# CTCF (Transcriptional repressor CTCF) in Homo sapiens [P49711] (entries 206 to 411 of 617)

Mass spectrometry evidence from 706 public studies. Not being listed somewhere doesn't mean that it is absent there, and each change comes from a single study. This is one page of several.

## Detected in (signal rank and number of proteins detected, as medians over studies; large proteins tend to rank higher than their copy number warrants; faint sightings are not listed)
- prostate cancer cells: no. 2900 of 8400 (2 studies, 1000 to 4800)
- H460 cells: no. 2600 of 6500 (1 study)
- HCT116 cells: no. 2500 of 6000 (24 studies, middle half 1900 to 2900)
- N/TERT-1 keratinocytes: no. 2700 of 6900 (1 study)
- A-498 cells: no. 2800 of 7400 (1 study)
- AMO-1 cells: no. 2000 of 3900 (2 studies, 1800 to 2200)
- Huh7 cells: no. 2800 of 7300 (10 studies, middle half 2100 to 3900)
- K029A cells: no. 2600 of 6600 (1 study)
- UT-7 cells: no. 2500 of 5900 (1 study)
- MEL202 R625G-DEG cells: no. 2900 of 7900 (1 study)
- MV4-11 cells: no. 2600 of 6300 (6 studies, 970 to 3900)
- MM6 cells: no. 2500 of 5900 (1 study)
- DLD-1 cells: no. 2400 of 5600 (6 studies, 1300 to 4100)
- neutrophils: no. 2300 of 5000 (1 study)
- U2OS cells: no. 2400 of 5400 (17 studies, middle half 1800 to 2700)
- kidney: no. 2200 of 4600 (2 studies, 1900 to 2500)
- NCI-H1568 cells: no. 2800 of 7200 (1 study)
- HT-1080 cells: no. 2300 of 5000 (5 studies, 2300 to 3500)
- colorectal cancer organoids: no. 2600 of 6300 (2 studies, 2300 to 2900)
- C3A cells: no. 1900 of 3400 (1 study)
- SW1990 cells: no. 2800 of 7000 (1 study)
- SET-2 cells: no. 2500 of 5900 (1 study)
- kidney organoids: no. 2100 of 4200 (1 study)
- QBI-293 cells: no. 2800 of 7000 (1 study)
- OCI-AML3 cells: no. 2200 of 4300 (3 studies, 1500 to 2400)
- A673 cells: no. 2600 of 5900 (2 studies, 1600 to 3500)
- cortical organoids: no. 2500 of 5500 (2 studies, 2000 to 3000)
- MM.1S cells: no. 2600 of 5900 (7 studies, 1100 to 4500)
- ARPE-19 cells: no. 3100 of 8300 (1 study)
- A549 cells: no. 2700 of 6500 (19 studies, middle half 2300 to 4200)
- iPSC-derived myoblasts: no. 2600 of 5700 (1 study)
- OMM2.3 cells: no. 1900 of 3300 (1 study)
- SK-OV-3 cells: no. 2200 of 4400 (2 studies, 2100 to 2300)
- dermal microvascular endothelial cells: no. 2800 of 6700 (2 studies, 2500 to 3100)
- TT cells: no. 3100 of 8100 (1 study)
- pancreatic neuroendocrine neoplasm: no. 2900 of 7000 (1 study)
- KCNR cells: no. 3200 of 8700 (1 study)
- urinary bladder: no. 2300 of 4600 (1 study)
- neural stem cell spheroids: no. 1800 of 2600 (1 study)
- patient-derived glioblastoma cells: no. 2200 of 4100 (1 study)
- metastatic pancreatic ductal adenocarcinoma tumor: no. 2900 of 7000 (1 study)
- NCI-H2030 cells: no. 2800 of 6500 (2 studies, 2100 to 3500)
- lentoid bodies: no. 3200 of 8700 (1 study)
- midbrain organoids: no. 2800 of 6300 (1 study)
- HAP1 cells: no. 2900 of 7100 (7 studies, 940 to 5200)
- SCC-25 cells: no. 2000 of 3300 (1 study)
- SD-1 cells: no. 2600 of 5700 (1 study)
- induced hepatocytes: no. 2700 of 5900 (1 study)
- 22Rv1 cells: no. 2500 of 5100 (4 studies, 2000 to 2900)
- colon cancer cells: no. 2800 of 6100 (1 study)
- OKF6/TERT1 cells: no. 2300 of 4100 (1 study)
- Mast97 cells: no. 3300 of 8700 (1 study)
- SK-MEL-239 cells: no. 2400 of 4700 (1 study)
- VL-17A cells: no. 2800 of 6100 (1 study)
- pelvis: no. 2600 of 5400 (1 study)
- SK-MEL-147 cells: no. 3200 of 8000 (1 study)
- LUHMES cells: no. 2400 of 4700 (2 studies, 1400 to 3500)
- MelJuso cells: no. 2100 of 3400 (1 study)
- U1 cells (Homo sapiens with Human immunodeficiency virus 1): no. 2900 of 6400 (1 study)
- U-87 MG cells: no. 3200 of 7900 (2 studies, 2700 to 3700)
- stem cell-derived cerebral organoids: no. 2700 of 5600 (1 study)
- LP-1 cells: no. 3200 of 8100 (1 study)
- LS1034 cells: no. 3200 of 7900 (1 study)
- A375 cells: no. 2800 of 6000 (11 studies, middle half 2300 to 3400)
- CD8+ CAR-T cells: no. 2900 of 6400 (1 study)
- WM239A cells: no. 3100 of 7200 (1 study)
- bone marrow plasma cells: no. 2300 of 3900 (1 study)
- OCI cells: no. 1900 of 2900 (1 study)
- blood neutrophils: no. 2400 of 4500 (3 studies, 2400 to 2700)
- lung: no. 3600 of 9800 (2 studies, 3200 to 4000)
- cultured adipocytes: no. 2800 of 6000 (1 study)
- DAOY cells: no. 3000 of 7000 (1 study)
- iPSC-derived astrocytes (Homo sapiens with JC polyomavirus): no. 3200 of 7600 (1 study)
- IMR-90 cells: no. 3200 of 7500 (1 study)
- blastocyst: no. 2800 of 5800 (1 study)
- brainstem organoids: no. 2000 of 3000 (1 study)
- OVCAR-3 cells: no. 3400 of 8700 (2 studies, 1600 to 5200)
- T24 cells: no. 3200 of 7700 (2 studies, 1400 to 5000)
- A549-ACE2 cells (Homo sapiens with Severe acute respiratory syndrome-related coronavirus): no. 2800 of 5700 (1 study)
- HepG2 cells: no. 3100 of 7000 (16 studies, middle half 2200 to 3700)
- 2102Ep cells: no. 2100 of 3200 (1 study)
- NB1 cells: no. 3400 of 8300 (2 studies, 1500 to 5300)
- CD8+ T cell clones: no. 2000 of 2800 (1 study)
- EA.hy926 cells: no. 3300 of 7900 (2 studies, 3100 to 3500)
- NT2-D1 cells: no. 2600 of 4800 (1 study)
- Caco-2 cells (Homo sapiens with Severe acute respiratory syndrome coronavirus 2): no. 2700 of 5100 (4 studies, 2300 to 3100)
- EBC-1 cells: no. 3100 of 7100 (1 study)
- SK-N-BE(2) cells: no. 3000 of 6600 (2 studies, 1600 to 4500)
- giant cell tumor of bone cells: no. 3100 of 7000 (1 study)
- HUVEC-CS cells: no. 2900 of 5900 (1 study)
- A549-ACE2 cells (Homo sapiens with Severe acute respiratory syndrome coronavirus 2): no. 2800 of 5700 (3 studies, 2200 to 3000)
- A549-ACE2 cells: no. 2800 of 5700 (3 studies, 2100 to 2900)
- skin: no. 2700 of 5200 (1 study)
- MDA-MB-468 cells: no. 3100 of 6700 (3 studies, 2100 to 4600)
- HMy2.C1R cells: no. 3300 of 7700 (1 study)
- glioma stem cells: no. 3500 of 8500 (2 studies, 2900 to 4100)
- iPSC-derived retinal pigment epithelium: no. 3300 of 7600 (1 study)
- coronary artery endothelial cells: no. 2600 of 4800 (1 study)
- neuroblastoma cells: no. 2300 of 3800 (1 study)
- spleen: no. 2200 of 3200 (1 study)
- MO3.13 cells: no. 2100 of 3200 (1 study)
- choroid plexus organoids: no. 3000 of 6300 (1 study)
- Caco-2 cells: no. 3200 of 6800 (3 studies, 2600 to 3600)
- T-REx-293 cells: no. 3200 of 7100 (2 studies, 3100 to 3300)
- CD4+ CAR-T cells: no. 2700 of 5100 (1 study)
- KM12 cells: no. 2800 of 5500 (2 studies, 2200 to 3400)
- Ewing sarcoma cells: no. 3300 of 7300 (1 study)
- adrenal gland: no. 3100 of 6300 (1 study)
- mesenchymal stem cells: no. 3300 of 7200 (2 studies, 2600 to 4000)
- osteosarcoma cells: no. 3200 of 7100 (1 study)
- pancreatic stellate cells: no. 2500 of 4200 (1 study)
- BLM cells: no. 3400 of 7700 (1 study)
- neural stem cells: no. 3600 of 8400 (2 studies, 3500 to 3700)
- LNCaP cells: no. 3100 of 6300 (3 studies, 1500 to 3800)
- Ishikawa cells: no. 2900 of 5400 (2 studies, 2300 to 3500)
- K562 cells: no. 3300 of 6900 (13 studies, middle half 2500 to 3700)
- T cells: no. 2700 of 4600 (4 studies, 1400 to 3000)
- kidney tubular epithelial cells: no. 3800 of 9200 (1 study)
- MAST109 cells: no. 3700 of 8700 (1 study)
- PSN1 cells: no. 3700 of 8900 (1 study)
- cultured cancer cells: no. 3600 of 8300 (1 study)
- 451Lu cells: no. 2500 of 4000 (1 study)
- iPSC-derived midbrain progenitor cells: no. 3200 of 6700 (1 study)
- skin fibroblasts: no. 2500 of 4100 (3 studies, 2000 to 5800)
- RD cells: no. 3500 of 7700 (2 studies, 1400 to 5600)
- nasal epithelium ALI culture (Homo sapiens with Severe acute respiratory syndrome coronavirus 2): no. 2600 of 4300 (1 study)
- MIA PaCa-2 cells: no. 3100 of 6100 (8 studies, middle half 2700 to 3600)
- MEG-01 cells: no. 3400 of 7300 (2 studies, 2300 to 4500)
- SKOV3-IP1 cells: no. 3200 of 6300 (1 study)
- nasal epithelium ALI culture: no. 2600 of 4300 (1 study)
- iPSC-derived cardiomyocyte differentiation culture: no. 2600 of 4400 (1 study)
- BT40 cells: no. 2700 of 4600 (1 study)
- iPSC-derived microglia: no. 3300 of 6700 (2 studies, 2600 to 4000)
- SK-N-SH cells: no. 2300 of 3300 (1 study)
- proximal tubular epithelial cells: no. 3300 of 6400 (1 study)
- pancreatic tumor: no. 3700 of 8200 (2 studies, 3100 to 4300)
- Huh7 cells (Homo sapiens with SARS coronavirus): no. 3300 of 6500 (1 study)
- OECM-1 cells: no. 3300 of 6700 (1 study)
- imBMEP-A cells: no. 2400 of 3500 (1 study)
- colon organoids: no. 3500 of 7500 (1 study)
- THP-1 macrophages: no. 3000 of 5200 (4 studies, 2400 to 3600)
- VCaP cells: no. 3300 of 6300 (2 studies, 2500 to 4000)
- HPAC cells: no. 3200 of 6100 (1 study)
- A375R cells: no. 3100 of 5600 (1 study)
- LPS141 cells: no. 3400 of 6600 (1 study)
- OPM-2 cells: no. 3700 of 8100 (1 study)
- NCI-H1975 cells: no. 3700 of 7900 (1 study)
- right atrium: no. 3000 of 5200 (1 study)
- induced neurons: no. 3700 of 7600 (3 studies, 1400 to 3700)
- SUM159PT cells: no. 3300 of 6000 (4 studies, 2100 to 4300)
- dermal fibroblasts: no. 3400 of 6400 (3 studies, 1100 to 5300)
- iPS cells: no. 3700 of 7100 (2 studies, 2000 to 5400)
- pericytes: no. 3500 of 6500 (1 study)
- HFFF-TERT fibroblasts (Homo sapiens with human cytomegalovirus): no. 3300 of 5800 (1 study)
- KM12SM cells: no. 3600 of 6700 (1 study)
- UM-UC-3 cells: no. 3200 of 5200 (1 study)
- ovarian tumor: no. 3800 of 7300 (3 studies, 3800 to 4900)
- enteroids: no. 3500 of 6300 (1 study)
- keratinocytes: no. 2900 of 4300 (1 study)
- monocyte-derived macrophages: no. 3500 of 6200 (2 studies)
- OE33 cells: no. 3300 of 5500 (1 study)
- Capan-2 cells: no. 3100 of 4900 (1 study)
- pericytes (Homo sapiens with Severe acute respiratory syndrome coronavirus 2): no. 3600 of 6500 (1 study)
- HPAF-II cells: no. 3200 of 4900 (1 study)
- PANC-1 cells: no. 3900 of 7500 (4 studies, 1900 to 4600)
- GSC456 glioblastoma stem cells: no. 3800 of 7000 (1 study)
- brain organoids (Homo sapiens with Oropouche virus): no. 3300 of 5200 (1 study)
- iPSC-derived cardiomyocytes: no. 3600 of 6400 (4 studies, 2100 to 3900)
- articular chondrocytes: no. 3900 of 7200 (1 study)
- pericytes (Homo sapiens with Human immunodeficiency virus 1 with Severe acute respiratory syndrome coronavirus 2): no. 3700 of 6500 (1 study)
- PC-3 cells: no. 4100 of 8300 (2 studies, 2600 to 5700)
- endothelial cells: no. 3000 of 4300 (1 study)
- kidney tubulointerstitium: no. 3800 of 6800 (1 study)
- cancer-associated fibroblasts: no. 3700 of 6400 (1 study)
- hepatocytes: no. 3400 of 5200 (1 study)
- 143B cells: no. 3100 of 4500 (1 study)
- BT-474 cells: no. 3600 of 6100 (3 studies, 1600 to 5000)
- craniopharyngioma: no. 3400 of 5300 (1 study)
- bone marrow mesenchymal stem cells: no. 4000 of 7100 (1 study)
- LGG275 astrocytoma cells: no. 3400 of 5300 (1 study)
- HT-29 cells: no. 4100 of 7500 (5 studies, 1800 to 5600)
- SK-N-BE(2)-C cells: no. 3300 of 4700 (1 study)
- GP2d cells: no. 3800 of 6200 (1 study)
- pleura: no. 3600 of 5500 (1 study)
- KM12C cells: no. 4000 of 6800 (1 study)
- esophagus: no. 3700 of 5900 (2 studies, 3400 to 4000)
- foreskin fibroblasts: no. 4100 of 7200 (1 study)
- tumor pericytes: no. 3600 of 5600 (1 study)
- astrocytes (Homo sapiens with Human immunodeficiency virus 1 with Severe acute respiratory syndrome coronavirus 2): no. 3600 of 5600 (1 study)
- SK-MEL-2 cells: no. 4000 of 6600 (1 study)
- synovial fibroblasts: no. 3800 of 6000 (1 study)
- SW1463 cells: no. 4500 of 8600 (1 study)
- melanoma: no. 4200 of 7400 (2 studies, 4000 to 4400)
- osteoblasts: no. 4200 of 7100 (1 study)
- HFFF2 cells (Homo sapiens with Human betaherpesvirus 5): no. 4100 of 6800 (1 study)
- AC16 cells: no. 4000 of 6500 (2 studies, 3600 to 4400)
- LS174T cells: no. 3900 of 6000 (1 study)
- HEL cells: no. 3700 of 5500 (1 study)
- astrocytes (Homo sapiens with Severe acute respiratory syndrome coronavirus 2): no. 3800 of 5600 (1 study)
- bone marrow mesenchymal stromal cells: no. 3800 of 5800 (1 study)
- liver metastasis: no. 4200 of 7000 (1 study)
- pancreas: no. 4000 of 6200 (1 study)
- intestinal epithelial cell monolayers: no. 3700 of 5500 (1 study)
- MNT-1 cells: no. 3900 of 5800 (2 studies, 2200 to 5600)
- MRC-5 cells (Homo sapiens with Simian adenovirus Y25 with Severe acute respiratory syndrome coronavirus 2): no. 4000 of 5900 (1 study)
- astrocytes: no. 3900 of 5600 (1 study)